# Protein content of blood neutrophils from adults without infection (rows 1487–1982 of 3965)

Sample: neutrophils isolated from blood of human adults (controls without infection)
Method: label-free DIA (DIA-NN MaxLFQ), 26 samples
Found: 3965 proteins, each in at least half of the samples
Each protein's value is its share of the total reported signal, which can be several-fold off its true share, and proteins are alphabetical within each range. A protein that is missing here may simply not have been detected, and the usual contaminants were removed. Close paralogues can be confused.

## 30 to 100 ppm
Symbol	Protein name
AARS1	Alanine--tRNA ligase, cytoplasmic
ACAT2	Acetyl-CoA acetyltransferase, cytosolic
ACIN1	Apoptotic chromatin condensation inducer in the nucleus
ACP3	Prostatic acid phosphatase
ACTL6A	Actin-like protein 6A
ACTN2	Alpha-actinin-2
ACTR1A	Alpha-centractin
AGPS	Alkyldihydroxyacetonephosphate synthase, peroxisomal
AGTRAP	Type-1 angiotensin II receptor-associated protein
AHNAK	Neuroblast differentiation-associated protein AHNAK
AHSA1	Activator of 90 kDa heat shock protein ATPase homolog 1
AIMP2	Aminoacyl tRNA synthase complex-interacting multifunctional protein 2
AK3	GTP:AMP phosphotransferase AK3, mitochondrial
AKR1C3	Aldo-keto reductase family 1 member C3
ANKFY1	Rabankyrin-5
ANKRD22	Ankyrin repeat domain-containing protein 22
AP3B1	AP-3 complex subunit beta-1
AP3S1	AP-3 complex subunit sigma-1
ARHGAP15	Rho GTPase-activating protein 15
ARMT1	Damage-control phosphatase ARMT1
ARSA	Arylsulfatase A
ASRGL1	Isoaspartyl peptidase/L-asparaginase
ATOX1	Copper transport protein ATOX1
ATP5IF1	ATPase inhibitor, mitochondrial
ATP6AP2	Renin receptor
BAZ1B	Tyrosine-protein kinase BAZ1B
BICD2	Protein bicaudal D homolog 2
BLOC1S1	Biogenesis of lysosome-related organelles complex 1 subunit 1
BLOC1S2	Biogenesis of lysosome-related organelles complex 1 subunit 2
BORCS5	BLOC-1-related complex subunit 5
BPNT1	3'(2'),5'-bisphosphate nucleotidase 1
BRI3BP	BRI3-binding protein
C11orf68	UPF0696 protein C11orf68
C1QBP	Complement component 1 Q subcomponent-binding protein, mitochondrial
CACYBP	Calcyclin-binding protein
CAMKK2	Calcium/calmodulin-dependent protein kinase kinase 2
CASP3	Caspase-3
CASP8	Caspase-8
CBR3/CBR1	Carbonyl reductase [NADPH] 3
CCAR1	Cell division cycle and apoptosis regulator protein 1
CD300A	CMRF35-like molecule 8
CD48	CD48 antigen
CD74	HLA class II histocompatibility antigen gamma chain
CD9	CD9 antigen
CDC5L	Cell division cycle 5-like protein
CDK5RAP3	CDK5 regulatory subunit-associated protein 3
CGGBP1	CGG triplet repeat-binding protein 1
CHMP1A	Charged multivesicular body protein 1a
CHMP6	Charged multivesicular body protein 6
CIAO2A	Cytosolic iron-sulfur assembly component 2A
CISD2	CDGSH iron-sulfur domain-containing protein 2
CLINT1	Clathrin interactor 1
CNK3/IPCEF1	CNK3/IPCEF1 fusion protein
CNP	2',3'-cyclic-nucleotide 3'-phosphodiesterase
COLGALT1	Procollagen galactosyltransferase 1
COMMD3	COMM domain-containing protein 3
COPS2	COP9 signalosome complex subunit 2
CTDSP1	Carboxy-terminal domain RNA polymerase II polypeptide A small phosphatase 1
CUL5	Cullin-5
DAD1	Dolichyl-diphosphooligosaccharide--protein glycosyltransferase subunit DAD1
DAPK2	Death-associated protein kinase 2
DDX39B	Spliceosome RNA helicase DDX39B
DENND10	DENN domain-containing protein 10
DERPC	Decreased expression in renal and prostate cancer protein
DHRS1	Dehydrogenase/reductase SDR family member 1
DMAP1	DNA methyltransferase 1-associated protein 1
DNAJB11	DnaJ homolog subfamily B member 11
DNAJC5	DnaJ homolog subfamily C member 5
DOCK11	Dedicator of cytokinesis protein 11
DPM1	Dolichol-phosphate mannosyltransferase subunit 1
DPYD	Dihydropyrimidine dehydrogenase [NADP(+)]
DSTN	Destrin
DYNC1LI1	Cytoplasmic dynein 1 light intermediate chain 1
EIF1B/EIF1	Eukaryotic translation initiation factor 1b
EIF3F	Eukaryotic translation initiation factor 3 subunit F
EIF3I	Eukaryotic translation initiation factor 3 subunit I
EIF3J	Eukaryotic translation initiation factor 3 subunit J
EIF4A3	Eukaryotic initiation factor 4A-III
EIF4G1	Eukaryotic translation initiation factor 4 gamma 1
EMB	Embigin
ENPP4	Bis(5'-adenosyl)-triphosphatase ENPP4
EPHX1	Epoxide hydrolase 1
EPS15L1	Epidermal growth factor receptor substrate 15-like 1
ERBIN	Erbin
EXOC3	Exocyst complex component 3
FARSA	Phenylalanine--tRNA ligase alpha subunit
FBXO7	F-box only protein 7
FGG	Fibrinogen gamma chain
FH	Fumarate hydratase, mitochondrial
FHIP2A	FHF complex subunit HOOK interacting protein 2A
FKBP15	FK506-binding protein 15
FKBP3	Peptidyl-prolyl cis-trans isomerase FKBP3
FKBP5	Peptidyl-prolyl cis-trans isomerase FKBP5
FN3KRP	Ketosamine-3-kinase
FNTA	Protein farnesyltransferase/geranylgeranyltransferase type-1 subunit alpha
FRY	Protein furry homolog
FUCA1	Tissue alpha-L-fucosidase
FUS	RNA-binding protein FUS
G3BP1	Ras GTPase-activating protein-binding protein 1
GAA	Lysosomal alpha-glucosidase
GALT	Galactose-1-phosphate uridylyltransferase
GAR1	H/ACA ribonucleoprotein complex subunit 1
GBA1	Lysosomal acid glucosylceramidase
GCLC	Glutamate--cysteine ligase catalytic subunit
GLA	Alpha-galactosidase A
GLYR1	Cytokine-like nuclear factor N-PAC
GMFB	Glia maturation factor beta
GMPS	GMP synthase [glutamine-hydrolyzing]
GPR84	G-protein coupled receptor 84
GPX4	Phospholipid hydroperoxide glutathione peroxidase GPX4
H6PD	GDH/6PGL endoplasmic bifunctional protein
HK2	Hexokinase-2
HLA-C	HLA class I histocompatibility antigen, C alpha chain
HLA-H	Putative HLA class I histocompatibility antigen, alpha chain H
HMGA1	High mobility group protein HMG-I/HMG-Y
HMGN1	Non-histone chromosomal protein HMG-14
HMGN2	Non-histone chromosomal protein HMG-17
HMOX2	Heme oxygenase 2
HNRNPH1	Heterogeneous nuclear ribonucleoprotein H
HTT	Huntingtin
IFI16	Gamma-interferon-inducible protein 16
IFI30	Gamma-interferon-inducible lysosomal thiol reductase
IFITM3/IFITM2	Interferon-induced transmembrane protein 3
IGBP1	Immunoglobulin-binding protein 1
IGLL5/IGLC2/IGLC3	Immunoglobulin lambda-like polypeptide 5
IPO7	Importin-7
IRAG2	Inositol 1,4,5-triphosphate receptor associated 2
ISG20	Interferon-stimulated gene 20 kDa protein
ITPA	Inosine triphosphate pyrophosphatase
KARS1	Lysine--tRNA ligase
KLC1	Kinesin light chain 1
KPNA3	Importin subunit alpha-4
KRAS	GTPase KRas
LAIR1	Leukocyte-associated immunoglobulin-like receptor 1
LAMTOR2	Ragulator complex protein LAMTOR2
LEMD2	LEM domain-containing protein 2
LIMD2	LIM domain-containing protein 2
LRRC47	Leucine-rich repeat-containing protein 47
LRRC59	Leucine-rich repeat-containing protein 59
LRRFIP2	Leucine-rich repeat flightless-interacting protein 2
LSM1	U6 snRNA-associated Sm-like protein LSm1
LUC7L/LUC7L2	Putative RNA-binding protein Luc7-like 1
LUC7L2	Putative RNA-binding protein Luc7-like 2
MAGT1	Dolichyl-diphosphooligosaccharide--protein glycosyltransferase subunit MAGT1
MANBA	Beta-mannosidase
MAPKAPK2	MAP kinase-activated protein kinase 2
MARK2	Serine/threonine-protein kinase MARK2
MAT2A	S-adenosylmethionine synthase isoform type-2
MAVS	Mitochondrial antiviral-signaling protein
MAX	Protein max
MLEC	Malectin
MOB3A	MOB kinase activator 3A
MOSPD2	Motile sperm domain-containing protein 2
MTA2	Metastasis-associated protein MTA2
MTCH2	Mitochondrial carrier homolog 2
MTHFS	5-formyltetrahydrofolate cyclo-ligase
MYD88	Myeloid differentiation primary response protein MyD88
MYL3	Myosin light chain 3
NAP1L1	Nucleosome assembly protein 1-like 1
NAP1L4	Nucleosome assembly protein 1-like 4
NARS1	Asparagine--tRNA ligase, cytoplasmic
NDUFA4	Cytochrome c oxidase subunit NDUFA4
NDUFB10	NADH dehydrogenase [ubiquinone] 1 beta subcomplex subunit 10
NDUFS1	NADH-ubiquinone oxidoreductase 75 kDa subunit, mitochondrial
NOP56	Nucleolar protein 56
NOP58	Nucleolar protein 58
NRBF2	Nuclear receptor-binding factor 2
NRBP1	Nuclear receptor-binding protein
NUBP1	Cytosolic Fe-S cluster assembly factor NUBP1
NUCKS1	Nuclear ubiquitous casein and cyclin-dependent kinase substrate 1
NUDC	Nuclear migration protein nudC
NUMA1	Nuclear mitotic apparatus protein 1
NUMB	Protein numb homolog
NUP133	Nuclear pore complex protein Nup133
NUP210	Nuclear pore membrane glycoprotein 210
OGA	Protein O-GlcNAcase
OGFR	Opioid growth factor receptor
OSCAR	Osteoclast-associated immunoglobulin-like receptor
OSGEP	tRNA N6-adenosine threonylcarbamoyltransferase
PBDC1	Protein PBDC1
PDCD4	Programmed cell death protein 4
PDCD5	Programmed cell death protein 5
PDLIM5	PDZ and LIM domain protein 5
PDS5B	Sister chromatid cohesion protein PDS5 homolog B
PEPD	Xaa-Pro dipeptidase
PF4	Platelet factor 4
PFKFB2	6-phosphofructo-2-kinase/fructose-2,6-bisphosphatase 2
PGRMC1	Membrane-associated progesterone receptor component 1
PIK3AP1	Phosphoinositide 3-kinase adapter protein 1
PIK3CD	Phosphatidylinositol 4,5-bisphosphate 3-kinase catalytic subunit delta isoform
PIK3R1	Phosphatidylinositol 3-kinase regulatory subunit alpha
PITHD1	PITH domain-containing protein 1
PKLR	Pyruvate kinase PKLR
PLAUR	Urokinase plasminogen activator surface receptor
PLD3	5'-3' exonuclease PLD3
PLSCR1	Phospholipid scramblase 1
PMM2	Phosphomannomutase 2
PNPO	Pyridoxine-5'-phosphate oxidase
POLR2A	DNA-directed RNA polymerase II subunit RPB1
POLR2B	DNA-directed RNA polymerase II subunit RPB2
PPP1R12C	Protein phosphatase 1 regulatory subunit 12C
PPP5C	Serine/threonine-protein phosphatase 5
PRPSAP1	Phosphoribosyl pyrophosphate synthase-associated protein 1
PSIP1	PC4 and SFRS1-interacting protein
PSMC5	26S proteasome regulatory subunit 8
PSMD7	26S proteasome non-ATPase regulatory subunit 7
PSMF1	Proteasome inhibitor PI31 subunit
PTBP3	Polypyrimidine tract-binding protein 3
PTTG1IP	Pituitary tumor-transforming gene 1 protein-interacting protein
PYGB	Glycogen phosphorylase, brain form
RAB1A	Ras-related protein Rab-1A
RAB33B	Ras-related protein Rab-33B
RAB43	Ras-related protein Rab-43
RAB9A	Ras-related protein Rab-9A
RAD21	Double-strand-break repair protein rad21 homolog
RALB	Ras-related protein Ral-B
RASGRP4	RAS guanyl-releasing protein 4
RBBP9	Serine hydrolase RBBP9
RBM25	RNA-binding protein 25
RBM4	RNA-binding protein 4
RBM8A	RNA-binding protein 8A
RCC1	Regulator of chromosome condensation
REPS2	RalBP1-associated Eps domain-containing protein 2
RER1	Protein RER1
RGS18	Regulator of G-protein signaling 18
RIPK3	Receptor-interacting serine/threonine-protein kinase 3
RNASEH2C	Ribonuclease H2 subunit C
RO60	RNA-binding protein RO60
RPA1	Replication protein A 70 kDa DNA-binding subunit
RPA3	Replication protein A 14 kDa subunit
RPL10	Large ribosomal subunit protein uL16
RPL17	Large ribosomal subunit protein uL22
RPL26/RPL26L1	Large ribosomal subunit protein uL24
RPL30	Large ribosomal subunit protein eL30
RPN2	Dolichyl-diphosphooligosaccharide--protein glycosyltransferase subunit 2
RPS11	Small ribosomal subunit protein uS17
RPS5	Small ribosomal subunit protein uS7
RTCB	RNA-splicing ligase RtcB homolog
RTRAF	RNA transcription, translation and transport factor protein
RUFY1	RUN and FYVE domain-containing protein 1
SCFD1	Sec1 family domain-containing protein 1
SELENOF	Selenoprotein F
SELENOH	Selenoprotein H
SEPTIN2	Septin-2
SF1	Splicing factor 1
SF3A1	Splicing factor 3A subunit 1
SF3B6	Splicing factor 3B subunit 6
SGTB	Small glutamine-rich tetratricopeptide repeat-containing protein beta
SKIC3	Superkiller complex protein 3
SLC14A1	Urea transporter 1
SMARCA5	SWI/SNF-related matrix-associated actin-dependent regulator of chromatin subfamily A member 5
SMS	Spermine synthase
SNX2	Sorting nexin-2
SNX5	Sorting nexin-5
SP100	Nuclear autoantigen Sp-100
SPCS2	Signal peptidase complex subunit 2
SPI1	Transcription factor PU.1
SPNS1	Protein spinster homolog 1
SPTBN2/SPTBN1	Spectrin beta chain, non-erythrocytic 2
SRPRB	Signal recognition particle receptor subunit beta
SRRM2	Serine/arginine repetitive matrix protein 2
SRSF6	Serine/arginine-rich splicing factor 6
STAM	Signal transducing adapter molecule 1
STAT5B	Signal transducer and activator of transcription 5B
STAT6	Signal transducer and activator of transcription 6
STK24	Serine/threonine-protein kinase 24
STX4	Syntaxin-4
STXBP5	Syntaxin-binding protein 5
SUCLG1	Succinate--CoA ligase [ADP/GDP-forming] subunit alpha, mitochondrial
SUCLG2	Succinate--CoA ligase [GDP-forming] subunit beta, mitochondrial
SUGT1	Protein SGT1 homolog
TARDBP	TAR DNA-binding protein 43
TBC1D5	TBC1 domain family member 5
TBK1	Serine/threonine-protein kinase TBK1
TGFB1	Transforming growth factor beta-1 proprotein
TGM2	Protein-glutamine gamma-glutamyltransferase 2
TLR2	Toll-like receptor 2
TMEM205	Transmembrane protein 205
TMEM63A	Mechanosensitive cation channel TMEM63A
TMOD1	Tropomodulin-1
TMT1A	Thiol S-methyltransferase TMT1A
TMX3	Protein disulfide-isomerase TMX3
TNFAIP2	Tumor necrosis factor alpha-induced protein 2
TOM1	Target of Myb1 membrane trafficking protein
TOP2A/TOP2B	DNA topoisomerase 2-alpha
TOR1A	Torsin-1A
TPM1	Tropomyosin alpha-1 chain
TPM2/TPM4	Tropomyosin beta chain
TRADD	Tumor necrosis factor receptor type 1-associated DEATH domain protein
TST	Thiosulfate sulfurtransferase
TTR	Transthyretin
TUBB3	Tubulin beta-3 chain
TUBG2	Tubulin gamma-2 chain
TXNIP	Thioredoxin-interacting protein
UBA3	NEDD8-activating enzyme E1 catalytic subunit
UBA5	Ubiquitin-like modifier-activating enzyme 5
UBR4	E3 ubiquitin-protein ligase UBR4
UBXN6	UBX domain-containing protein 6
UEVLD	Ubiquitin-conjugating enzyme E2 variant 3
UFL1	E3 UFM1-protein ligase 1
UPP1	Uridine phosphorylase 1
UQCRC2	Cytochrome b-c1 complex subunit 2, mitochondrial
USP7	Ubiquitin carboxyl-terminal hydrolase 7
USP9X	Ubiquitin carboxyl-terminal hydrolase 9X
VARS1	Valine--tRNA ligase
VMA21	Vacuolar ATPase assembly integral membrane protein VMA21
VPS11	Vacuolar protein sorting-associated protein 11 homolog
VPS18	Vacuolar protein sorting-associated protein 18 homolog
VPS33A	Vacuolar protein sorting-associated protein 33A
WASH3P/WASH2P	Putative WAS protein family homolog 3
WDR44	WD repeat-containing protein 44
WNK1	Serine/threonine-protein kinase WNK1
XPO7	Exportin-7
ZC3HAV1	Zinc finger CCCH-type antiviral protein 1
ZNF207	BUB3-interacting and GLEBS motif-containing protein ZNF207

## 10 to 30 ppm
Symbol	Name
A1BG	Alpha-1B-glycoprotein
ACSL3	Fatty acid CoA ligase Acsl3
ACSL4	Long-chain-fatty-acid--CoA ligase 4
ADA	Adenosine deaminase
ADPGK	ADP-dependent glucokinase
ADPRS	ADP-ribosylhydrolase ARH3
AIFM1	Apoptosis-inducing factor 1, mitochondrial
AP3D1	AP-3 complex subunit delta-1
AP3M1	AP-3 complex subunit mu-1
ARSB	Arylsulfatase B
ASL	Argininosuccinate lyase
ATP1B3	Sodium/potassium-transporting ATPase subunit beta-3
ATP2B4	Plasma membrane calcium-transporting ATPase 4
ATP6V1D	V-type proton ATPase subunit D
BOLA2	BolA-like protein 2
BORCS6	BLOC-1-related complex subunit 6
CD14	Monocyte differentiation antigen CD14
CD200R1	Cell surface glycoprotein CD200 receptor 1
CD37	Leukocyte antigen CD37
CD58	Lymphocyte function-associated antigen 3
CEBPB	CCAAT/enhancer-binding protein beta
CERT1	Ceramide transfer protein
CHMP4A	Charged multivesicular body protein 4a
CLU	Clusterin
COASY	Bifunctional coenzyme A synthase
COMMD10	COMM domain-containing protein 10
COPS3	COP9 signalosome complex subunit 3
COPS6	COP9 signalosome complex subunit 6
CPSF7	Cleavage and polyadenylation specificity factor subunit 7
CPT1A	Carnitine O-palmitoyltransferase 1, liver isoform
CSF2RA	Granulocyte-macrophage colony-stimulating factor receptor subunit alpha
CSTF2	Cleavage stimulation factor subunit 2
CTBP1	C-terminal-binding protein 1
CTPS1	CTP synthase 1
CTSH	Pro-cathepsin H
CXCR1	C-X-C chemokine receptor type 1
CXorf38	Uncharacterized protein CXorf38
CYTH4	Cytohesin-4
DCK	Deoxycytidine kinase
DCTN4	Dynactin subunit 4
DDX19A/DDX19B	ATP-dependent RNA helicase DDX19A
DDX46	Probable ATP-dependent RNA helicase DDX46
DDX5	Probable ATP-dependent RNA helicase DDX5
DDX6	Probable ATP-dependent RNA helicase DDX6
DENND1C	DENN domain-containing protein 1C
DERA	Deoxyribose-phosphate aldolase
DNAJB1	DnaJ homolog subfamily B member 1
DNPEP	Aspartyl aminopeptidase
ECHDC1	Ethylmalonyl-CoA decarboxylase
ECI1	Enoyl-CoA delta isomerase 1, mitochondrial
EEA1	Early endosome antigen 1
EHD4	EH domain-containing protein 4
EIF3G	Eukaryotic translation initiation factor 3 subunit G
ELMO2	Engulfment and cell motility protein 2
EMD	Emerin
ENTPD1	Ectonucleoside triphosphate diphosphohydrolase 1
ERLIN2	Erlin-2
EXOC7	Exocyst complex component 7
F13A1	Coagulation factor XIII A chain
FAM114A2	Protein FAM114A2
FCGR3A	Low affinity immunoglobulin gamma Fc region receptor III-A
FCGRT	IgG receptor FcRn large subunit p51
FGD4	FYVE, RhoGEF and PH domain-containing protein 4
FHL3	Four and a half LIM domains protein 3
GAK	Cyclin-G-associated kinase
GATD1	Glutamine amidotransferase-like class 1 domain-containing protein 1
GGPS1	Geranylgeranyl pyrophosphate synthase
GMDS	GDP-mannose 4,6 dehydratase
GRIPAP1	GRIP1-associated protein 1
HDGFL2	Hepatoma-derived growth factor-related protein 2
HERC4	Probable E3 ubiquitin-protein ligase HERC4
HLA-E	HLA class I histocompatibility antigen, alpha chain E
HMBS	Porphobilinogen deaminase
HS1BP3	HCLS1-binding protein 3
JAML	Junctional adhesion molecule-like
KPNA6	Importin subunit alpha-7
LARS1	Leucine--tRNA ligase, cytoplasmic
LILRA6	Leukocyte immunoglobulin-like receptor subfamily A member 6
LPCAT1	Lysophosphatidylcholine acyltransferase 1
MAFG	Transcription factor MafG
MBD2	Methyl-CpG-binding domain protein 2
MDP1	Magnesium-dependent phosphatase 1
MEFV	Pyrin
MGLL	Monoglyceride lipase
MGST1	Microsomal glutathione S-transferase 1
MINDY1	Ubiquitin carboxyl-terminal hydrolase MINDY-1
MTMR3	Phosphatidylinositol-3,5-bisphosphate 3-phosphatase MTMR3
NADSYN1	Glutamine-dependent NAD(+) synthetase
NAE1	NEDD8-activating enzyme E1 regulatory subunit
NAPG	Gamma-soluble NSF attachment protein
NAXE	NAD(P)H-hydrate epimerase
NCBP1	Nuclear cap-binding protein subunit 1
NECAP1	Adaptin ear-binding coat-associated protein 1
NEK9	Serine/threonine-protein kinase Nek9
NFYC	Nuclear transcription factor Y subunit gamma
NIPSNAP2	Protein NipSnap homolog 2
NPLOC4	Nuclear protein localization protein 4 homolog
NRAS	GTPase NRas
NUDCD2	NudC domain-containing protein 2
OTUD6B	Deubiquitinase OTUD6B
OXR1	Oxidation resistance protein 1
PAG1	Phosphoprotein associated with glycosphingolipid-enriched microdomains 1
PCBD1	Pterin-4-alpha-carbinolamine dehydratase
PDHA1	Pyruvate dehydrogenase E1 component subunit alpha, somatic form, mitochondrial
PDIA5	Protein disulfide-isomerase A5
PDLIM2	PDZ and LIM domain protein 2
PECAM1	Platelet endothelial cell adhesion molecule
PEF1	Peflin
PFAS	Phosphoribosylformylglycinamidine synthase
PFDN5	Prefoldin subunit 5
PHGDH	D-3-phosphoglycerate dehydrogenase
PHKA2	Phosphorylase b kinase regulatory subunit alpha, liver isoform
PIK3R2/PIK3R1	Phosphatidylinositol 3-kinase regulatory subunit beta
PIN1	Peptidyl-prolyl cis-trans isomerase NIMA-interacting 1
PITPNA	Phosphatidylinositol transfer protein alpha isoform
PITPNB	Phosphatidylinositol transfer protein beta isoform
PNN	Pinin
PPCS	Phosphopantothenate--cysteine ligase
PPP4C	Serine/threonine-protein phosphatase 4 catalytic subunit
PRKAA1	5'-AMP-activated protein kinase catalytic subunit alpha-1
PRMT5	Protein arginine N-methyltransferase 5
PSMD10	26S proteasome non-ATPase regulatory subunit 10
PTMS	Parathymosin
Q6ZSR9	Uncharacterized protein FLJ45252
QKI	KH domain-containing RNA-binding protein QKI
RABL6	Rab-like protein 6
RALBP1	RalA-binding protein 1
RANBP2	E3 SUMO-protein ligase RanBP2
RAP1GDS1	Rap1 GTPase-GDP dissociation stimulator 1
REL	Proto-oncogene c-Rel
RNF123	E3 ubiquitin-protein ligase RNF123
RNPS1	RNA-binding protein with serine-rich domain 1
RPL28	Large ribosomal subunit protein eL28
RPL34	Large ribosomal subunit protein eL34
RPL38	Large ribosomal subunit protein eL38
RPL9	Large ribosomal subunit protein uL6
RPS24	Small ribosomal subunit protein eS24
RRAGC	Ras-related GTP-binding protein C
RTCA	RNA 3'-terminal phosphate cyclase
SAE1	SUMO-activating enzyme subunit 1
SEC16A	Protein transport protein Sec16A
SEC23A	Protein transport protein Sec23A
SEC61B	Protein transport protein Sec61 subunit beta
SELPLG	P-selectin glycoprotein ligand 1
SERBP1	SERPINE1 mRNA-binding protein 1
SIGLEC9	Sialic acid-binding Ig-like lectin 9
SIRPB1	Signal-regulatory protein beta-1
SLC35A4	SLC35A4 upstream open reading frame protein
SLTM	SAFB-like transcription modulator
SMAD2	Mothers against decapentaplegic homolog 2
SNAP29	Synaptosomal-associated protein 29
SNAPIN	SNARE-associated protein Snapin
SNRPF	Small nuclear ribonucleoprotein F
SSRP1	FACT complex subunit SSRP1
STOML2	Stomatin-like protein 2, mitochondrial
STX12	Syntaxin-12
SUPT16H	FACT complex subunit SPT16
SVIL	Supervillin
TANK	TRAF family member-associated NF-kappa-B activator
TAP1	Antigen peptide transporter 1
TCERG1	Transcription elongation regulator 1
TECR	Very-long-chain enoyl-CoA reductase
TFAM	Transcription factor A, mitochondrial
TIA1	Cytotoxic granule associated RNA binding protein TIA1
TIMP2	Metalloproteinase inhibitor 2
TM9SF3	Transmembrane 9 superfamily member 3
TMBIM6	Bax inhibitor 1
TMED2	Transmembrane emp24 domain-containing protein 2
TOR4A	Torsin-4A
TRAPPC5	Trafficking protein particle complex subunit 5
TTC1	Tetratricopeptide repeat protein 1
TYROBP	TYRO protein tyrosine kinase-binding protein
UBL5	Ubiquitin-like protein 5
UPF1	Regulator of nonsense transcripts 1
VBP1	Prefoldin subunit 3
VPS16	Vacuolar protein sorting-associated protein 16 homolog
VPS26B	Vacuolar protein sorting-associated protein 26B
VPS37B	Vacuolar protein sorting-associated protein 37B
WASHC5	WASH complex subunit 5
WDR77	Methylosome protein WDR77
XRN2	5'-3' exoribonuclease 2